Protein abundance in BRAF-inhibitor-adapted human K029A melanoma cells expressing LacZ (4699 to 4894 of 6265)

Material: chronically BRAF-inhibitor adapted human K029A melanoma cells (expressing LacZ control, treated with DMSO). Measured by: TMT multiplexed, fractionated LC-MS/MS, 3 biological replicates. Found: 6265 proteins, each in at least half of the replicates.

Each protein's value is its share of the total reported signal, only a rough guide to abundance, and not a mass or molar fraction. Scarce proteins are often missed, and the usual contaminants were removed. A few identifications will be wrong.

XPNPEP3 (Xaa-Pro aminopeptidase 3) [Q9NQH7]: 38 ppm; CHAC2 (Glutathione-specific gamma-glutamylcyclotransferase 2) [Q8WUX2]: 38 ppm; URI1 (Unconventional prefoldin RPB5 interactor 1) [O94763]: 38 ppm; ZSWIM8 (Zinc finger SWIM domain-containing protein 8) [A7E2V4]: 38 ppm; GAN (Gigaxonin) [Q9H2C0]: 38 ppm; RBM33 (RNA-binding protein 33) [Q96EV2]: 38 ppm; UNG (Uracil-DNA glycosylase) [P13051]: 37 ppm; ZNF791 (Zinc finger protein 791) [Q3KP31]: 37 ppm; GON4L (GON-4-like protein) [Q3T8J9]: 37 ppm; IMPA1 (Inositol monophosphatase 1) [P29218]: 37 ppm; PNKP (Bifunctional polynucleotide phosphatase/kinase) [Q96T60]: 37 ppm; NAPG (Gamma-soluble NSF attachment protein) [Q99747]: 37 ppm; TDRD7 (Tudor domain-containing protein 7) [Q8NHU6]: 37 ppm; ZNF462 (Zinc finger protein 462) [Q96JM2]: 37 ppm; MSANTD2 (Myb/SANT-like DNA-binding domain-containing protein 2) [Q6P1R3]: 37 ppm; TSEN34 (tRNA-splicing endonuclease subunit Sen34) [E7EQB3]: 37 ppm.
NAA10 (N-alpha-acetyltransferase 10) [P41227]: 37 ppm; MAPK8 (Mitogen-activated protein kinase 8) [P45983]: 37 ppm; IFT88 (Intraflagellar transport protein 88 homolog) [Q13099]: 37 ppm; XPR1 (Solute carrier family 53 member 1) [Q9UBH6]: 37 ppm; ANK1 (Ankyrin-1) [P16157]: 37 ppm; C1GALT1C1 (C1GALT1-specific chaperone 1) [Q96EU7]: 37 ppm; DCAF15 (DDB1- and CUL4-associated factor 15) [Q66K64]: 37 ppm; GAR1 (H/ACA ribonucleoprotein complex subunit 1) [Q9NY12]: 37 ppm; CRTC2 (CREB-regulated transcription coactivator 2) [H0YDQ8]: 37 ppm; ZNF646 (Zinc finger protein 646) [O15015]: 37 ppm; RAB9A (Ras-related protein Rab-9A) [P51151]: 37 ppm; TRAFD1 (TRAF-type zinc finger domain-containing protein 1) [O14545]: 37 ppm; ATG101 (Autophagy-related protein 101) [Q9BSB4]: 37 ppm; GAS7 (Growth arrest-specific protein 7) [O60861]: 37 ppm; HNRNPH2 (Heterogeneous nuclear ribonucleoprotein H2) [P55795]: 37 ppm; PRPF38A (Pre-mRNA-splicing factor 38A) [Q8NAV1]: 37 ppm.
FARS2 (Phenylalanine--tRNA ligase, mitochondrial) [O95363]: 37 ppm; MTO1 (5-taurinomethyluridine-[tRNA] synthase subunit MTO1, mitochondrial) [Q9Y2Z2]: 37 ppm; RFK (Riboflavin kinase) [Q969G6]: 37 ppm; CADM1 (Cell adhesion molecule 1) [Q9BY67]: 37 ppm; CDC42BPB (Serine/threonine-protein kinase MRCK beta) [Q9Y5S2]: 37 ppm; DIAPH2 (Protein diaphanous homolog 2) [C9J6U3]: 37 ppm; ANKRD52 (Serine/threonine-protein phosphatase 6 regulatory ankyrin repeat subunit C) [Q8NB46]: 37 ppm; TUBGCP4 (Gamma-tubulin complex component 4) [Q9UGJ1]: 37 ppm; ARL6 (ADP-ribosylation factor-like protein 6) [Q9H0F7]: 37 ppm; NECTIN3 (Nectin-3) [Q9NQS3]: 37 ppm; ZNF644 (Zinc finger protein 644) [Q9H582]: 37 ppm; FDX2 (Ferredoxin-2, mitochondrial) [Q6P4F2]: 37 ppm; CD63 (CD63 antigen) [P08962]: 37 ppm; ILKAP (Integrin-linked kinase-associated serine/threonine phosphatase 2C) [Q9H0C8]: 37 ppm; FAM32A (Protein FAM32A) [Q9Y421]: 37 ppm; MBD3 (Methyl-CpG-binding domain protein 3) [O95983]: 37 ppm.
FSD1 (Fibronectin type III and SPRY domain-containing protein 1) [Q9BTV5]: 37 ppm; SIRT1 (NAD-dependent protein deacetylase sirtuin-1) [Q96EB6]: 36 ppm; TTC13 (Tetratricopeptide repeat protein 13) [Q8NBP0]: 36 ppm; POLG (DNA polymerase subunit gamma-1) [P54098]: 36 ppm; CEP164 (Centrosomal protein of 164 kDa) [Q9UPV0]: 36 ppm; COPZ1 (Coatomer subunit zeta-1) [F8VVA7]: 36 ppm; EPHX1 (Epoxide hydrolase 1) [P07099]: 36 ppm; IFT27 (Intraflagellar transport protein 27 homolog) [Q9BW83]: 36 ppm; CDK5RAP1 (Mitochondrial tRNA methylthiotransferase CDK5RAP1) [Q96SZ6]: 36 ppm; ATP5F1D (ATP synthase F(1) complex subunit delta, mitochondrial) [P30049]: 36 ppm; OSMR (Oncostatin-M-specific receptor subunit beta) [Q99650]: 36 ppm; GOLPH3 (Golgi phosphoprotein 3) [Q9H4A6]: 36 ppm; MON1B (Vacuolar fusion protein MON1 homolog B) [Q7L1V2]: 36 ppm; BACE2 (Beta-secretase 2) [Q9Y5Z0]: 36 ppm; ADAM15 (Disintegrin and metalloproteinase domain-containing protein 15) [Q13444]: 36 ppm; SMYD3 (Histone-lysine N-methyltransferase SMYD3) [Q9H7B4]: 36 ppm.
APLP2 (Amyloid beta precursor like protein 2) [Q06481]: 36 ppm; MAN1A1 (Mannosyl-oligosaccharide 1,2-alpha-mannosidase IA) [P33908]: 36 ppm; NFKBIB (NF-kappa-B inhibitor beta) [Q15653]: 36 ppm; COMMD9 (COMM domain-containing protein 9) [Q9P000]: 36 ppm; CMTM7 (CKLF-like MARVEL transmembrane domain-containing protein 7) [Q96FZ5]: 36 ppm; SNX21 (Sorting nexin-21) [Q969T3]: 36 ppm; DNPH1 (2'-deoxynucleoside 5'-phosphate N-hydrolase 1) [H0Y8X4]: 36 ppm; SPOUT1 (28S rRNA (uridine-N(3))-methyltransferase) [Q5T280]: 36 ppm; AGO2 (Protein argonaute-2) [Q9UKV8]: 36 ppm; HIF1AN (Hypoxia-inducible factor 1-alpha inhibitor) [Q9NWT6]: 36 ppm; HIBADH (3-hydroxyisobutyrate dehydrogenase, mitochondrial) [P31937]: 36 ppm; MYLK (Myosin light chain kinase, smooth muscle) [Q15746]: 36 ppm; SNX17 (Sorting nexin-17) [Q15036]: 36 ppm; RPE (Ribulose-phosphate 3-epimerase) [Q96AT9]: 36 ppm; RBIS (Ribosomal biogenesis factor) [Q8N0T1]: 36 ppm; DLG3 (Discs, large homolog 3 (Neuroendocrine-dlg, Drosophila), isoform CRA_b) [Q5JUW8]: 36 ppm.
PPP3CA (Protein phosphatase 3 catalytic subunit alpha) [Q08209]: 36 ppm; ARAP1 (Arf-GAP with Rho-GAP domain, ANK repeat and PH domain-containing protein 1) [Q96P48]: 36 ppm; RELL1 (RELT-like protein 1) [Q8IUW5]: 36 ppm; NFX1 (Transcriptional repressor NF-X1) [Q12986]: 36 ppm; CHP1 (Calcineurin B homologous protein 1) [Q99653]: 36 ppm; UQCC1 (Ubiquinol-cytochrome c reductase complex assembly factor 1) [Q9NVA1]: 36 ppm; SDC1 (Syndecan-1) [P18827]: 36 ppm; FAM76A (Protein FAM76A) [Q8TAV0]: 36 ppm; RPP25L (Ribonuclease P protein subunit p25-like protein) [Q8N5L8]: 36 ppm; ZC3H7A (Zinc finger CCCH domain-containing protein 7A) [Q8IWR0]: 36 ppm; GPC4 (Glypican-4) [O75487]: 36 ppm; SLC12A9 (Solute carrier family 12 member 9) [Q9BXP2]: 36 ppm; KATNAL1 (Katanin p60 ATPase-containing subunit A-like 1) [Q9BW62]: 36 ppm; NXT1 (NTF2-related export protein 1) [Q9UKK6]: 35 ppm; RPP38 (Ribonuclease P protein subunit p38) [P78345]: 35 ppm; GK (Glycerol kinase) [P32189]: 35 ppm.
PLAUR (Urokinase plasminogen activator surface receptor) [Q03405]: 35 ppm; DGKZ (Diacylglycerol kinase zeta) [Q13574]: 35 ppm; BSG (Basigin) [P35613]: 35 ppm; GNL1 (Guanine nucleotide-binding protein-like 1) [P36915]: 35 ppm; SLITRK6 (SLIT and NTRK-like protein 6) [Q9H5Y7]: 35 ppm; C3 (Complement C3) [P01024]: 35 ppm; LIPA (Lysosomal acid lipase/cholesteryl ester hydrolase) [P38571]: 35 ppm; SBF1 (Myotubularin-related protein 5) [O95248]: 35 ppm; FKBPL (FK506-binding protein-like) [Q9UIM3]: 35 ppm; SNAPIN (SNARE-associated protein Snapin) [O95295]: 35 ppm; UFD1 (Ubiquitin recognition factor in ER-associated degradation protein 1) [Q92890]: 35 ppm; ATP5IF1 (ATPase inhibitor, mitochondrial) [Q9UII2]: 35 ppm; DEPDC7 (DEP domain-containing protein 7) [Q96QD5]: 35 ppm; PTER (N-acetyltaurine hydrolase) [Q96BW5]: 35 ppm; PBX2 (Pre-B-cell leukemia transcription factor 2) [P40425]: 35 ppm; KAT6A (Histone acetyltransferase KAT6A) [Q92794]: 35 ppm.
CWF19L2 (CWF19-like protein 2) [Q2TBE0]: 35 ppm; TSC1 (Hamartin) [Q92574]: 35 ppm; SDHC (Succinate dehydrogenase cytochrome b560 subunit, mitochondrial) [Q99643]: 35 ppm; COMMD5 (COMM domain-containing protein 5) [Q9GZQ3]: 35 ppm; CENPO (Centromere protein O) [Q9BU64]: 35 ppm; DDRGK1 (DDRGK domain-containing protein 1) [Q96HY6]: 35 ppm; GUSB (Beta-glucuronidase) [P08236]: 35 ppm; ADRM1 (Proteasomal ubiquitin receptor ADRM1) [Q16186]: 35 ppm; MTPN (Myotrophin) [P58546]: 35 ppm; PLCB4 (1-phosphatidylinositol 4,5-bisphosphate phosphodiesterase beta-4) [Q15147]: 35 ppm; EPM2AIP1 (EPM2A-interacting protein 1) [Q7L775]: 35 ppm; TGFBRAP1 (Transforming growth factor-beta receptor-associated protein 1) [Q8WUH2]: 35 ppm; DCUN1D5 (DCN1-like protein 5) [Q9BTE7]: 34 ppm; PCIF1 (mRNA (2'-O-methyladenosine-N(6)-)-methyltransferase) [Q9H4Z3]: 34 ppm; NPAT (Protein NPAT) [Q14207]: 34 ppm; SRSF6 (Serine/arginine-rich splicing factor 6) [Q13247]: 34 ppm.
POMGNT1 (Protein O-linked-mannose beta-1,2-N-acetylglucosaminyltransferase 1) [Q8WZA1]: 34 ppm; CNPY4 (Protein canopy homolog 4) [Q8N129]: 34 ppm; ECM1 (Extracellular matrix protein 1) [Q16610]: 34 ppm; FMNL2 (Formin-like protein 2) [Q96PY5]: 34 ppm; ACTR6 (Actin-related protein 6) [Q9GZN1]: 34 ppm; BTBD2 (BTB/POZ domain-containing protein 2) [Q9BX70]: 34 ppm; RC3H1 (Roquin-1) [Q5TC82]: 34 ppm; HCFC2 (Host cell factor 2) [Q9Y5Z7]: 34 ppm; FLVCR1 (Choline/ethanolamine transporter FLVCR1) [Q9Y5Y0]: 34 ppm; ESCO2 (N-acetyltransferase ESCO2) [Q56NI9]: 34 ppm; GPATCH11 (G patch domain-containing protein 11) [Q8N954]: 34 ppm; TTC33 (Tetratricopeptide repeat protein 33) [Q6PID6]: 34 ppm; POLR3F (DNA-directed RNA polymerase III subunit RPC6) [Q9H1D9]: 34 ppm; ELK3 (ETS domain-containing protein Elk-3) [P41970]: 34 ppm; TYMS (Thymidylate synthase) [P04818]: 34 ppm; COX15 (Heme A synthase COX15) [Q7KZN9]: 34 ppm.
NFYC (Nuclear transcription factor Y subunit gamma) [Q13952]: 34 ppm; MED13L (Mediator of RNA polymerase II transcription subunit 13-like) [A0A3B3IRX3]: 34 ppm; NDUFAB1 (Acyl carrier protein, mitochondrial) [O14561]: 34 ppm; ADNP2 (Activity-dependent neuroprotector homeobox protein 2) [Q6IQ32]: 34 ppm; HOXD9 (Homeobox protein Hox-D9) [P28356]: 34 ppm; AFAP1L2 (Actin filament-associated protein 1-like 2) [Q8N4X5]: 34 ppm; CLCN3 (H(+)/Cl(-) exchange transporter 3) [P51790]: 34 ppm; HMGCR (3-hydroxy-3-methylglutaryl-coenzyme A reductase) [P04035]: 34 ppm; TFE3 (Transcription factor E3) [P19532]: 34 ppm; NUP210 (Nuclear pore membrane glycoprotein 210) [Q8TEM1]: 34 ppm; MAGEA6 (Melanoma-associated antigen 6) [P43360]: 34 ppm; REL (Proto-oncogene c-Rel) [Q04864]: 34 ppm; NSMCE1 (Non-structural maintenance of chromosomes element 1 homolog) [Q8WV22]: 34 ppm; SYT11 (Synaptotagmin-11) [Q9BT88]: 34 ppm; ODF2 (Outer dense fiber protein 2) [Q5BJF6]: 34 ppm; TCF3 (Transcription factor E2-alpha) [X6REB3]: 34 ppm.
ANKRD54 (Ankyrin repeat domain-containing protein 54) [Q6NXT1]: 34 ppm; FAM117B (Protein FAM117B) [Q6P1L5]: 34 ppm; HAUS8 (HAUS augmin-like complex subunit 8) [Q9BT25]: 33 ppm; CHSY1 (Chondroitin sulfate synthase 1) [Q86X52]: 33 ppm; FUCA2 (Plasma alpha-L-fucosidase) [Q9BTY2]: 33 ppm; ANO6 (Anoctamin-6) [Q4KMQ2]: 33 ppm; P3H2 (Prolyl 3-hydroxylase 2) [Q8IVL5]: 33 ppm; RELB (Transcription factor RelB) [Q01201]: 33 ppm; SGF29 (SAGA-associated factor 29) [Q96ES7]: 33 ppm; NR2C2 (Nuclear receptor subfamily 2 group C member 2) [P49116]: 33 ppm; SDSL (Serine dehydratase-like) [Q96GA7]: 33 ppm; KMT2C (Histone-lysine N-methyltransferase 2C) [Q8NEZ4]: 33 ppm; METTL17 (Ribosome assembly protein METTL17, mitochondrial) [Q9H7H0]: 33 ppm; PLAT (Tissue-type plasminogen activator) [P00750]: 33 ppm; RBMX2 (RNA-binding motif protein, X-linked 2) [Q9Y388]: 33 ppm; KHDC4 (KH homology domain-containing protein 4) [Q7Z7F0]: 33 ppm.
KIF5C (Kinesin heavy chain isoform 5C) [O60282]: 33 ppm; MED9 (Mediator of RNA polymerase II transcription subunit 9) [Q9NWA0]: 33 ppm; MYD88 (Myeloid differentiation primary response protein MyD88) [H0Y4G9]: 33 ppm; TDRD3 (Tudor domain-containing protein 3) [Q9H7E2]: 33 ppm; NUCKS1 (Nuclear ubiquitous casein and cyclin-dependent kinase substrate 1) [Q9H1E3]: 33 ppm; NPRL3 (GATOR1 complex protein NPRL3) [Q12980]: 33 ppm; GOPC (Golgi-associated PDZ and coiled-coil motif-containing protein) [Q9HD26]: 33 ppm; CD151 (CD151 antigen) [P48509]: 33 ppm; CCND1 (G1/S-specific cyclin-D1) [P24385]: 33 ppm; GCC1 (GRIP and coiled-coil domain-containing protein 1) [Q96CN9]: 33 ppm; ASAP1 (Arf-GAP with SH3 domain, ANK repeat and PH domain-containing protein 1) [Q9ULH1]: 33 ppm; RAP2B (Ras-related protein Rap-2b) [P61225]: 33 ppm; MAP4K2 (Mitogen-activated protein kinase kinase kinase kinase 2) [Q12851]: 33 ppm; SH3BP2 (SH3 domain-binding protein 2) [P78314]: 33 ppm; TMEM168 (Transmembrane protein 168) [Q9H0V1]: 33 ppm; TRAF1 (TNF receptor-associated factor 1) [Q13077]: 33 ppm.
CEP57 (Centrosomal protein of 57 kDa) [Q86XR8]: 33 ppm; FTSJ1 (tRNA (cytidine(32)/guanosine(34)-2'-O)-methyltransferase) [Q9UET6]: 33 ppm; R3HDM1 (R3H domain-containing protein 1) [Q15032]: 33 ppm; L2HGDH (L-2-hydroxyglutarate dehydrogenase, mitochondrial) [Q9H9P8]: 33 ppm.